Bos taurus Troponin I1, slow skeletal type (TNNI1)

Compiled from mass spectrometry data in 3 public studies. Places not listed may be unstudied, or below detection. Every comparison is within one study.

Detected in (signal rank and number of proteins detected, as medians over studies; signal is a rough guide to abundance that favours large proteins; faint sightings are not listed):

skeletal muscle [no. 51 of 940 (1 study)]
longissimus thoracis muscle [no. 66 of 600 (1 study)]
myoblasts [no. 950 of 4800 (1 study)]

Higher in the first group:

primary bovine myoblast lines derived from skeletal muscle and expanded in culture; conventional differentiation medium vs undifferentiated myoblasts in myoblast medium: 5.5-fold (n=2)